# lepA (Elongation factor 4) in Escherichia coli

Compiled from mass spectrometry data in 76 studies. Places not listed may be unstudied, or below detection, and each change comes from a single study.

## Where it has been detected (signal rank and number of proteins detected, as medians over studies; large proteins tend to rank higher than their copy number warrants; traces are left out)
- cultured cells (Escherichia coli with Escherichia virus T7): rank 240 of 2700 (1 study)
- cultured cells (Escherichia coli with Piromyces finnis): rank 200 of 1600 (1 study)
- cultured cells: rank 340 of 1600 (63 studies, middle half 260 to 400)
- cultured cells (Escherichia coli with Escherichia phage hildybeyeler): rank 460 of 2400 (1 study)
- cultured cells (Escherichia coli with Eggerthella lenta): rank 360 of 1300 (1 study)
- biofilm: rank 460 of 2100 (2 studies)
- adhered cells: rank 360 of 1000 (1 study)
- SNU-C5 cells (Homo sapiens with Escherichia coli): rank 5300 of 9100 (1 study)

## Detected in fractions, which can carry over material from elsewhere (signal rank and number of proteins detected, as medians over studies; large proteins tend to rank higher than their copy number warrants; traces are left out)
- cultured cells, OOPS interphase: rank 38 of 1100 (1 study)
- cultured cells, membrane vesicles, gradient fraction 8: rank 57 of 2000 (1 study)
- cultured cells, membrane vesicles: rank 62 of 1500 (1 study)
- cultured cells, membrane vesicles, gradient fraction 7: rank 80 of 2000 (1 study)
- cultured cells, membrane vesicles, gradient fraction 10: rank 61 of 1100 (1 study)
- cultured cells, membranes: rank 120 of 2000 (1 study)
- cultured cells, membrane vesicles, gradient fraction 11: rank 110 of 1900 (1 study)
- cultured cells, membrane vesicles, gradient fraction 6: rank 120 of 2000 (1 study)
- cultured cells, membrane vesicles, gradient fraction 5: rank 150 of 2000 (1 study)
- cultured cells, membrane vesicles, gradient fraction 4: rank 160 of 2000 (1 study)
- cultured cells, membrane vesicles, gradient fraction 3: rank 170 of 1600 (1 study)
- cultured cells, insoluble fraction: rank 260 of 1600 (2 studies, 140 to 380)
- cultured cells, inclusion bodies: rank 230 of 1100 (1 study)
- cultured cells, 20S particles: rank 250 of 1100 (1 study)
- cultured cells, 30S ribosomal particles: rank 250 of 1000 (1 study)
- cultured cells, 50S ribosomal particles: rank 260 of 860 (1 study)
- cultured cells, protein aggregates: rank 490 of 2400 (1 study)
- culture medium (Escherichia phage lambda with Escherichia coli): rank 390 of 1500 (1 study)
- cultured cells, soluble fraction: rank 500 of 2100 (1 study)

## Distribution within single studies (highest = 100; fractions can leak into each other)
- fractions of cultured cells: membrane vesicles, gradient fraction 8 100, membrane vesicles 94, membrane vesicles, gradient fraction 7 79, membrane vesicles, gradient fraction 10 76, down to membrane vesicles, gradient fraction 3 54

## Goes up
- periplasmic hGH production (Hbp signal peptide) vs empty vector, in Escherichia coli W3110 Δrha cells carrying a rhamnose-inducible expression vector, grown in LB: 2.1× (n=3)
- periplasmic hGH production (PhoA signal peptide) vs empty vector, in Escherichia coli W3110 Δrha cells carrying a rhamnose-inducible expression vector, grown in LB: 1.6× (n=3)
- 90 min outgrowth vs stationary phase (0 min), in Escherichia coli K-12 cells growing in LB: 3.9× (n=2)
- hfq deletion vs wild type, in Escherichia coli K-12 MG1655 cells grown in Gutnick minimal medium and nitrogen-starved for 24 h: 1.5× (n=3)
- nitroxoline-resistant mutant M7 vs wild type, in Escherichia coli ATCC 25922 grown to early stationary phase in Mueller-Hinton broth: 1.7× (n=4)
- glucose plus casamino acids vs glucose only, strain LY177, in Escherichia coli cells grown in M9 minimal medium: 1.9× (n=3)
- EPEC-0 infection (2 h) vs uninfected, in human SNU-C5 colorectal cancer cells: 5.2× (n=2)
- EPEC-1 infection (2 h) vs uninfected, in human SNU-C5 colorectal cancer cells: 26× (n=2)
- EPEC-2 infection (2 h) vs uninfected, in human SNU-C5 colorectal cancer cells: 20× (n=2)
- EPEC-1 TirAA infection (2 h) vs uninfected, in human SNU-C5 colorectal cancer cells: 30× (n=2)

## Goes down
- strain LY177 vs strain BW25113, both in glucose, in Escherichia coli cells grown in M9 minimal medium: 1.6× (n=3)

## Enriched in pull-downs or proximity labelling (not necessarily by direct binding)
- RpoB-SPA pull-down vs untagged K12 mock pull-down, in anti-FLAG pull-downs from Escherichia coli K12 lysate with TEV elution: 9.6× (n=3, technical repeats)
- phosphohistidine analog probe pull-down vs methyl control probe pull-down, in photoaffinity probe streptavidin pull-downs from Escherichia coli K-12 lysate: 2.6× (n=3)